fnbB – Fibronectin-binding protein B in Staphylococcus aureus

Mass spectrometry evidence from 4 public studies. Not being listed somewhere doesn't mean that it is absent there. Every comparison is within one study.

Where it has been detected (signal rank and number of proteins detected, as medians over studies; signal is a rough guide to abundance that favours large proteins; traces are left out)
• cultured cells; rank 1300 of 1900 (1 study)

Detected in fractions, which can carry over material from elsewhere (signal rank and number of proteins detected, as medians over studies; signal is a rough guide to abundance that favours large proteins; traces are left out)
• cultured cells, culture medium; rank 190 of 950 (2 studies, 83 to 300)

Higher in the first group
• Staphylococcus aureus strain BPH2760 cultured cells | pooled human serum (2 h) vs RPMI 1640 medium (2 h) | 3.5-fold (n=6)
• Staphylococcus aureus strain BPH2819 cultured cells | pooled human serum (2 h) vs RPMI 1640 medium (2 h) | 5.1-fold (n=6)
• secreted proteins (TCA-precipitated culture supernatant) of Staphylococcus aureus USA300 LAC grown in TSB for 5 h | xdrA mutant vs wild type, mid-exponential phase (5 h) | 2.1-fold (n=3)

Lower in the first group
• Staphylococcus aureus USA300 Lac (JE2) cells | 6 µM L15 (5 h) vs DMSO | 2.3-fold (n=4)
• secreted proteins from Staphylococcus aureus USA300 LAC cultures grown in TSB | 16 h vs 3 h of growth | 7.4-fold (n=4)